== Pde4dip – Myomegalin, Rattus norvegicus ==

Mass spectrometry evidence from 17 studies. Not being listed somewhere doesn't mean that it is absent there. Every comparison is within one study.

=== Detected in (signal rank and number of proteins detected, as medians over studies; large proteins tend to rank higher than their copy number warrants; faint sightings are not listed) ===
  neurointermediate lobe of pituitary	#2700 of 7400 (2 studies, 2600 to 2700)
  heart	#2700 of 6700 (1 study)
  bone marrow mesenchymal stromal cells	#2800 of 7300 (1 study)
  liver	#2400 of 5200 (2 studies, 630 to 4200)
  INS-1E cells	#3600 of 10000 (1 study)
  RCS cells	#2100 of 3400 (1 study)
  INS-1 832/13 cells	#2100 of 3200 (1 study)
  cortical neurons	#2600 of 4700 (1 study)
  INS-1 cells	#3100 of 5000 (1 study)
  frontal cortex	#4200 of 6700 (1 study)
  cultured neuronal cells	#4200 of 6300 (1 study)
  NR8383 cells	#4200 of 6000 (1 study)
  kidney	#5100 of 7600 (2 studies, 4900 to 5300)

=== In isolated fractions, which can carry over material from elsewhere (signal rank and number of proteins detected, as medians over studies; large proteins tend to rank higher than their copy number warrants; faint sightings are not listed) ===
  INS-1E cells, nucleus	#1500 of 9300 (1 study)

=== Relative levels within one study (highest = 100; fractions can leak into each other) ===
  fractions of INS-1E cells: nucleus 100, cytoplasm 50, whole 24, membranes 16

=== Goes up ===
  pregnancy (day 18 of gestation) vs non-pregnant, in liver of adult female Wistar rats: 1.7× (n=7)

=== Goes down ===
  ATG5 knockout vs wild type, in rat PC12 cells (total cell lysate): 1.6× (n=3)

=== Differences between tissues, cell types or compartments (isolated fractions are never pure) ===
  cytoplasm vs total lysate, in Rattus norvegicus INS-1E cells: 1.5× higher (n=3)
  membrane fraction vs total lysate, in Rattus norvegicus INS-1E cells: 1.8× lower (n=3)
  nucleus vs total lysate, in Rattus norvegicus INS-1E cells: 4× higher (n=3)